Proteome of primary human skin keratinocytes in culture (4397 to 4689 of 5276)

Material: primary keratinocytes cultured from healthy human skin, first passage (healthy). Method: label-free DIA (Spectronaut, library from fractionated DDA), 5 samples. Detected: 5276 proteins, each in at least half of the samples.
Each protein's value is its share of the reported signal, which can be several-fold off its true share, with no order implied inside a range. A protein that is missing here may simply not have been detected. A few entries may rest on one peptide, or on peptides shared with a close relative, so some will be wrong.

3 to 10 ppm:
Gene	Accession	Name
A0A1B0GUL7	A0A1B0GUL7	
ABRAXAS2	Q15018	BRISC complex subunit Abraxas 2
ABT1	Q9ULW3	Activator of basal transcription 1
ACSF3	Q4G176	Malonate--CoA ligase ACSF3, mitochondrial
ADD3	Q9UEY8	Gamma-adducin
ADNP	Q9H2P0	Activity-dependent neuroprotector homeobox protein
AGPAT1	Q99943	1-acyl-sn-glycerol-3-phosphate acyltransferase alpha
AKAP13	Q12802	A-kinase anchor protein 13
AKAP17A	Q02040	A-kinase anchor protein 17A
AMFR	Q9UKV5	E3 ubiquitin-protein ligase AMFR
ANKFY1	Q9P2R3	Rabankyrin-5
ANKHD1	Q8IWZ3	Ankyrin repeat and KH domain-containing protein 1
ANKRD22	Q5VYY1	Ankyrin repeat domain-containing protein 22
ANLN	Q9NQW6	Anillin
AP1S2	P56377	AP-1 complex subunit sigma-2
ARAF	P10398	Serine/threonine-protein kinase A-Raf
ARFGEF2	Q9Y6D5	Brefeldin A-inhibited guanine nucleotide-exchange protein 2
ARHGAP12	Q8IWW6	Rho GTPase-activating protein 12
ARHGAP35	Q9NRY4	Rho GTPase-activating protein 35
ARHGAP5	Q13017	Rho GTPase-activating protein 5
ARMT1	Q9H993	Damage-control phosphatase ARMT1
ASAP2	O43150	Arf-GAP with SH3 domain, ANK repeat and PH domain-containing protein 2
ATG16L1	Q676U5	Autophagy-related protein 16-1
ATP6V0A2	Q9Y487	V-type proton ATPase 116 kDa subunit a 2
ATRN	O75882	Attractin
ATXN3	P54252	Ataxin-3
B4GALT1	P15291	Beta-1,4-galactosyltransferase 1
BAG5	Q9UL15	BAG family molecular chaperone regulator 5
BCKDK	O14874	Branched-chain alpha-ketoacid dehydrogenase kinase
BCR	P11274	Breakpoint cluster region protein
BIRC6	Q9NR09	Dual E2 ubiquitin-conjugating enzyme/E3 ubiquitin-protein ligase BIRC6
BOD1L1	Q8NFC6	Biorientation of chromosomes in cell division protein 1-like 1
BPTF	Q12830	Nucleosome-remodeling factor subunit BPTF
BSDC1	Q9NW68	BSD domain-containing protein 1
BTAF1	O14981	TATA-binding protein-associated factor 172
C18orf32	Q8TCD1	UPF0729 protein C18orf32
C1orf50	Q9BV19	Uncharacterized protein C1orf50
C8orf82	Q6P1X6	UPF0598 protein C8orf82
CACUL1	Q86Y37	CDK2-associated and cullin domain-containing protein 1
CARD19	Q96LW7	Caspase recruitment domain-containing protein 19
CASP4	P49662	Caspase-4
CASP8	Q14790	Caspase-8
CBLC	Q9ULV8	E3 ubiquitin-protein ligase CBL-C
CCDC12	Q8WUD4	Coiled-coil domain-containing protein 12
CCDC25	Q86WR0	Coiled-coil domain-containing protein 25
CCDC59	Q9P031	Thyroid transcription factor 1-associated protein 26
CCNT1	O60563	Cyclin-T1
CDC42EP4	Q9H3Q1	Cdc42 effector protein 4
CDK12	Q9NYV4	Cyclin-dependent kinase 12
CDK5	Q00535	Cyclin-dependent kinase 5
CERT1	Q9Y5P4	Ceramide transfer protein
CFI	P05156	Complement factor I
CHD1L	Q86WJ1	Chromodomain-helicase-DNA-binding protein 1-like
CIAO1	O76071	Probable cytosolic iron-sulfur protein assembly protein CIAO1
CLN6	Q9NWW5	Ceroid-lipofuscinosis neuronal protein 6
CNTN1	Q12860	Contactin-1
COL16A1	Q07092	Collagen alpha-1(XVI) chain
COMMD9	Q9P000	COMM domain-containing protein 9
COX15	Q7KZN9	Heme A synthase COX15
CRAT	P43155	Carnitine O-acetyltransferase
CRELD1	Q96HD1	Protein disulfide isomerase CRELD1
CSNK1G3	Q9Y6M4	Casein kinase I isoform gamma-3
CXADR	P78310	Coxsackievirus and adenovirus receptor
CYBC1	Q9BQA9	Cytochrome b-245 chaperone 1
CZIB	Q9NWV4	CXXC motif containing zinc binding protein
DAAM1	Q9Y4D1	Disheveled-associated activator of morphogenesis 1
DAGLB	Q8NCG7	Diacylglycerol lipase-beta
DAP	P51397	Death-associated protein 1
DCUN1D3	Q8IWE4	DCN1-like protein 3
DDX60	Q8IY21	Probable ATP-dependent RNA helicase DDX60
DENND4C	Q5VZ89	DENN domain-containing protein 4C
DIS3L2	Q8IYB7	DIS3-like exonuclease 2
DKK3	Q9UBP4	Dickkopf-related protein 3
DMAC2L	Q99766	ATP synthase subunit s, mitochondrial
DMKN	Q6E0U4	Dermokine
DNAAF10	Q96MX6	Dynein axonemal assembly factor 10
DNAJB2	P25686	DnaJ homolog subfamily B member 2
DNAJC1	Q96KC8	DnaJ homolog subfamily C member 1
DNM1	Q05193	Dynamin-1
EIF1AD	Q8N9N8	Probable RNA-binding protein EIF1AD
EIF2B2	P49770	Translation initiation factor eIF2B subunit beta
ELOA	A0A024RAC6	
ELP2	Q6IA86	Elongator complex protein 2
EOGT	Q5NDL2	EGF domain-specific O-linked N-acetylglucosamine transferase
EPDR1	Q9UM22	Mammalian ependymin-related protein 1
ERCC5	P28715	DNA excision repair protein ERCC-5
FAM114A2	Q9NRY5	Protein FAM114A2
FANCI	Q9NVI1	Fanconi anemia group I protein
FASTKD5	Q7L8L6	FAST kinase domain-containing protein 5, mitochondrial
FBXO3	Q9UK99	F-box only protein 3
FKBP10	Q96AY3	Peptidyl-prolyl cis-trans isomerase FKBP10
FKBP15	Q5T1M5	FK506-binding protein 15
GABPA	Q06546	GA-binding protein alpha chain
GCC1	Q96CN9	GRIP and coiled-coil domain-containing protein 1
GFM2	Q969S9	Ribosome-releasing factor 2, mitochondrial
GGA3	Q9NZ52	ADP-ribosylation factor-binding protein GGA3
GID8	Q9NWU2	Glucose-induced degradation protein 8 homolog
GNPDA2	Q8TDQ7	Glucosamine-6-phosphate deaminase 2
GPATCH8	Q9UKJ3	G patch domain-containing protein 8
GTPBP10	A4D1E9	GTP-binding protein 10
HGH1	Q9BTY7	Protein HGH1 homolog
HIKESHI	Q53FT3	Protein Hikeshi
HSPA12A	O43301	Heat shock 70 kDa protein 12A
HSPA13	P48723	Heat shock 70 kDa protein 13
HTATIP2	Q9BUP3	Protein HTATIP2
IFITM1	P13164	Interferon-induced transmembrane protein 1
IGF1R	P08069	Insulin-like growth factor 1 receptor
IGSF8	Q969P0	Immunoglobulin superfamily member 8
IKBKB	O14920	Inhibitor of nuclear factor kappa-B kinase subunit beta
IL1B	P01584	Interleukin-1 beta
INPP5K	Q9BT40	Inositol polyphosphate 5-phosphatase K
INTS12	Q96CB8	Integrator complex subunit 12
INTS14	Q96SY0	Integrator complex subunit 14
INTS2	Q9H0H0	Integrator complex subunit 2
INTS5	Q6P9B9	Integrator complex subunit 5
IRF2BP1	Q8IU81	Interferon regulatory factor 2-binding protein 1
ITFG1	Q8TB96	T-cell immunomodulatory protein
JAK1	P23458	Tyrosine-protein kinase JAK1
KAT7	O95251	Histone acetyltransferase KAT7
KCT2	Q8NC54	Keratinocyte-associated transmembrane protein 2
KDELR1	P24390	ER lumen protein-retaining receptor 1
KEAP1	Q14145	Kelch-like ECH-associated protein 1
KIAA0930	Q6ICG6	Uncharacterized protein KIAA0930
KIAA1143	Q96AT1	Uncharacterized protein KIAA1143
KIF13A	Q9H1H9	Kinesin-like protein KIF13A
KIFC1	Q9BW19	Kinesin-like protein KIFC1
LACTB2	Q53H82	Endoribonuclease LACTB2
LAMA5	O15230	Laminin subunit alpha-5
LEPROT	O15243	Leptin receptor gene-related protein
LRCH3	Q96II8	DISP complex protein LRCH3
LRRC41	Q15345	Leucine-rich repeat-containing protein 41
LRSAM1	Q6UWE0	E3 ubiquitin-protein ligase LRSAM1
LTBP1	Q14766	Latent-transforming growth factor beta-binding protein 1
LTN1	O94822	E3 ubiquitin-protein ligase listerin
LZTFL1	Q9NQ48	Leucine zipper transcription factor-like protein 1
MAD2L1	Q13257	Mitotic spindle assembly checkpoint protein MAD2A
MAEA	Q7L5Y9	E3 ubiquitin-protein transferase MAEA
MAN1B1	Q9UKM7	Endoplasmic reticulum mannosyl-oligosaccharide 1,2-alpha-mannosidase
MANBA	O00462	Beta-mannosidase
MAP3K7	O43318	Mitogen-activated protein kinase kinase kinase 7
MAST4	O15021	Microtubule-associated serine/threonine-protein kinase 4
MBLAC2	Q68D91	Acyl-coenzyme A thioesterase MBLAC2
MCRIP1	C9JLW8	Mapk-regulated corepressor-interacting protein 1
MED14	O60244	Mediator of RNA polymerase II transcription subunit 14
MED16	Q9Y2X0	Mediator of RNA polymerase II transcription subunit 16
MED18	Q9BUE0	Mediator of RNA polymerase II transcription subunit 18
MED23	Q9ULK4	Mediator of RNA polymerase II transcription subunit 23
METTL1	Q9UBP6	tRNA (guanine-N(7)-)-methyltransferase
METTL14	Q9HCE5	N(6)-adenosine-methyltransferase non-catalytic subunit METTL14
METTL16	Q86W50	RNA N(6)-adenosine-methyltransferase METTL16
METTL21A	Q8WXB1	Protein N-lysine methyltransferase METTL21A
MPHOSPH8	Q99549	M-phase phosphoprotein 8
MROH1	Q8NDA8	Maestro heat-like repeat-containing protein family member 1
MTMR3	Q13615	Phosphatidylinositol-3,5-bisphosphate 3-phosphatase MTMR3
MTMR9	Q96QG7	Myotubularin-related protein 9
MTSS1	O43312	Protein MTSS 1
MYO19	Q96H55	Unconventional myosin-XIX
NAB2	Q15742	NGFI-A-binding protein 2
NACC1	Q96RE7	Nucleus accumbens-associated protein 1
NDFIP2	Q9NV92	NEDD4 family-interacting protein 2
NFYA	P23511	Nuclear transcription factor Y subunit alpha
NME7	Q9Y5B8	Nucleoside diphosphate kinase homolog 7
NOM1	Q5C9Z4	Nucleolar MIF4G domain-containing protein 1
NSMCE3	Q96MG7	Non-structural maintenance of chromosomes element 3 homolog
NUDT16	Q96DE0	U8 snoRNA-decapping enzyme
NUDT2	P50583	Bis(5'-nucleosyl)-tetraphosphatase [asymmetrical]
OGFOD1	Q8N543	Prolyl 3-hydroxylase OGFOD1
ORC2	Q13416	Origin recognition complex subunit 2
PACS1	Q6VY07	Phosphofurin acidic cluster sorting protein 1
PARD3	Q8TEW0	Partitioning defective 3 homolog
PCCA	P05165	Propionyl-CoA carboxylase alpha chain, mitochondrial
PCSK9	Q8NBP7	Proprotein convertase subtilisin/kexin type 9
PDZD8	Q8NEN9	PDZ domain-containing protein 8
PGGT1B	P53609	Geranylgeranyl transferase type-1 subunit beta
PHC2	Q8IXK0	Polyhomeotic-like protein 2
PHLDB1	Q86UU1	Pleckstrin homology-like domain family B member 1
PIK3R1	P27986	Phosphatidylinositol 3-kinase regulatory subunit alpha
PIN1	Q13526	Peptidyl-prolyl cis-trans isomerase NIMA-interacting 1
PKP4	Q99569	Plakophilin-4
PLA2G15	Q8NCC3	Lysosomal phospholipase A and acyltransferase
PLEKHF2	Q9H8W4	Pleckstrin homology domain-containing family F member 2
PLOD2	O00469	Procollagen-lysine,2-oxoglutarate 5-dioxygenase 2
POLR1H	Q9P1U0	DNA-directed RNA polymerase I subunit RPA12
POLR2K	P53803	DNA-directed RNA polymerases I, II, and III subunit RPABC4
POP4	O95707	Ribonuclease P protein subunit p29
PPIP5K2	O43314	Inositol hexakisphosphate and diphosphoinositol-pentakisphosphate kinase 2
PPM1F	P49593	Protein phosphatase 1F
PPP1R12C	Q9BZL4	Protein phosphatase 1 regulatory subunit 12C
PPP1R9B	Q96SB3	Neurabin-2
PPP2R1B	P30154	Serine/threonine-protein phosphatase 2A 65 kDa regulatory subunit A beta isoform
PPP2R5A	Q15172	Serine/threonine-protein phosphatase 2A 56 kDa regulatory subunit alpha isoform
PRKAB1	Q9Y478	5'-AMP-activated protein kinase subunit beta-1
PRKAG1	P54619	5'-AMP-activated protein kinase subunit gamma-1
PRORP	O15091	Mitochondrial ribonuclease P catalytic subunit
PRPF39	Q86UA1	Pre-mRNA-processing factor 39
PSME3IP1	Q9GZU8	PSME3-interacting protein
PTER	Q96BW5	N-acetyltaurine hydrolase
PTPRM	P28827	Receptor-type tyrosine-protein phosphatase mu
PTRH1	Q86Y79	Peptidyl-tRNA hydrolase
QRSL1	Q9H0R6	Glutamyl-tRNA(Gln) amidotransferase subunit A, mitochondrial
RAB27A	P51159	Ras-related protein Rab-27A
RAF1	P04049	RAF proto-oncogene serine/threonine-protein kinase
RASAL2	Q9UJF2	Ras GTPase-activating protein nGAP
RBM4B	Q9BQ04	RNA-binding protein 4B
RBMXL1	Q96E39	RNA binding motif protein, X-linked-like-1
RCOR3	Q9P2K3	REST corepressor 3
RILPL1	Q5EBL4	RILP-like protein 1
RIMOC1	A6NDU8	RAB7A-interacting MON1-CCZ1 complex subunit 1
RIOX1	Q9H6W3	Ribosomal oxygenase 1
RIOX2	Q8IUF8	Ribosomal oxygenase 2
RMND1	Q9NWS8	Required for meiotic nuclear division protein 1 homolog
RNF25	Q96BH1	E3 ubiquitin-protein ligase RNF25
RPL22L1	Q6P5R6	Ribosomal protein eL22-like
RPP25L	Q8N5L8	Ribonuclease P protein subunit p25-like protein
RPUSD2	Q8IZ73	Pseudouridylate synthase RPUSD2
RTN4IP1	Q8WWV3	NAD(P)H oxidoreductase RTN4IP1, mitochondrial
RUSF1	Q96GQ5	RUS family member 1
SAAL1	Q96ER3	Protein SAAL1
SBSN	Q6UWP8	Suprabasin
SDF2	Q99470	Stromal cell-derived factor 2
SDF4	Q9BRK5	45 kDa calcium-binding protein
SDHAF2	Q9NX18	Succinate dehydrogenase assembly factor 2, mitochondrial
SERPINB3	P29508	Serpin B3
SH3BP4	Q9P0V3	SH3 domain-binding protein 4
SIRT2	Q8IXJ6	NAD-dependent protein deacetylase sirtuin-2
SLC27A3	Q5K4L6	Long-chain fatty acid transport protein 3
SLC27A6	Q9Y2P4	Long-chain fatty acid transport protein 6
SLC4A1AP	Q9BWU0	Kanadaptin
SLC6A15	Q9H2J7	Sodium-dependent neutral amino acid transporter B(0)AT2
SLU7	O95391	Pre-mRNA-splicing factor SLU7
SMAP2	Q8WU79	Stromal membrane-associated protein 2
SMC6	Q96SB8	Structural maintenance of chromosomes protein 6
SMYD5	Q6GMV2	Protein-lysine N-trimethyltransferase SMYD5
SNX7	Q9UNH6	Sorting nexin-7
SNX8	Q9Y5X2	Sorting nexin-8
SPEN	Q96T58	Msx2-interacting protein
SPIN1	Q9Y657	Spindlin-1
ST3GAL4	Q11206	CMP-N-acetylneuraminate-beta-galactosamide-alpha-2,3-sialyltransferase 4
STAT5B	P51692	Signal transducer and activator of transcription 5B
SURF2	Q15527	Surfeit locus protein 2
SYNE2	Q8WXH0	Nesprin-2
SZRD1	Q7Z422	SUZ RNA-binding domain-containing
TAB1	Q15750	TGF-beta-activated kinase 1 and MAP3K7-binding protein 1
TACC3	Q9Y6A5	Transforming acidic coiled-coil-containing protein 3
TANC2	Q9HCD6	Protein TANC2
TBC1D10A	Q9BXI6	TBC1 domain family member 10A
TBC1D17	Q9HA65	TBC1 domain family member 17
TEX2	Q8IWB9	Testis-expressed protein 2
TINAGL1	Q9GZM7	Tubulointerstitial nephritis antigen-like
TLE1	Q04724	Transducin-like enhancer protein 1
TMBIM6	P55061	Bax inhibitor 1
TMEM128	Q5BJH2	Transmembrane protein 128
TMEM201	Q5SNT2	Transmembrane protein 201
TMEM259	Q4ZIN3	Membralin
TMEM50A	O95807	Transmembrane protein 50A
TMPPE	Q6ZT21	Transmembrane protein with metallophosphoesterase domain
TNFRSF10A	O00220	Tumor necrosis factor receptor superfamily member 10A
TNFRSF12A	Q9NP84	Tumor necrosis factor receptor superfamily member 12A
TNIP1	Q15025	TNFAIP3-interacting protein 1
TP53I3	Q53FA7	Quinone oxidoreductase PIG3
TPST1	O60507	Protein-tyrosine sulfotransferase 1
TRIM3	O75382	Tripartite motif-containing protein 3
TRIM5	Q9C035	Tripartite motif-containing protein 5
TSPAN6	O43657	Tetraspanin-6
TSPYL5	Q86VY4	Testis-specific Y-encoded-like protein 5
TTC9C	Q8N5M4	Tetratricopeptide repeat protein 9C
TTI1	O43156	TELO2-interacting protein 1 homolog
TUT7	Q5VYS8	Terminal uridylyltransferase 7
UACA	Q9BZF9	Uveal autoantigen with coiled-coil domains and ankyrin repeats
UBE2E2	Q96LR5	Ubiquitin-conjugating enzyme E2 E2
UBL5	Q9BZL1	Ubiquitin-like protein 5
UBR2	Q8IWV8	E3 ubiquitin-protein ligase UBR2
UBXN8	O00124	UBX domain-containing protein 8
UCKL1	Q9NWZ5	Uridine-cytidine kinase-like 1
UPF3B	Q9BZI7	Regulator of nonsense transcripts 3B
URI1	O94763	Unconventional prefoldin RPB5 interactor 1
USP19	O94966	Ubiquitin carboxyl-terminal hydrolase 19
USP34	Q70CQ2	Ubiquitin carboxyl-terminal hydrolase 34
UTP23	Q9BRU9	rRNA-processing protein UTP23 homolog
UTP6	Q9NYH9	U3 small nucleolar RNA-associated protein 6 homolog
VAMP4	O75379	Vesicle-associated membrane protein 4
VPS26C	O14972	Vacuolar protein sorting-associated protein 26C
VTI1A	Q96AJ9	Vesicle transport through interaction with t-SNAREs homolog 1A
WAPL	Q7Z5K2	Wings apart-like protein homolog
WDR33	Q9C0J8	pre-mRNA 3' end processing protein WDR33
WDR45B	Q5MNZ6	WD repeat domain phosphoinositide-interacting protein 3
WDR70	Q9NW82	WD repeat-containing protein 70
WDR75	Q8IWA0	WD repeat-containing protein 75
WDR91	A4D1P6	WD repeat-containing protein 91
XPO5	Q9HAV4	Exportin-5
YTHDC1	J3QR07	YTH domain-containing family protein
ZMYND8	Q9ULU4	MYND-type zinc finger-containing chromatin reader ZMYND8
ZNF318	Q5VUA4	Zinc finger protein 318